== RAB7A interacting MON1-CCZ1 complex subunit 1 (RIMOC1) in Sus scrofa [A0A287A4F4] ==

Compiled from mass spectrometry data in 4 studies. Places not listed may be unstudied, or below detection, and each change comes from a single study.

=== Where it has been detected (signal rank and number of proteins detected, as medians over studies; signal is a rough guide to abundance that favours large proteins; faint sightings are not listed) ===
heart left ventricle	#840 of 3500 (1 study)
cerebral cortex	#2200 of 4600 (1 study)
lung	#3300 of 6100 (1 study)
caudate nucleus	#3100 of 5100 (1 study)
longissimus dorsi muscle	#3300 of 5100 (1 study)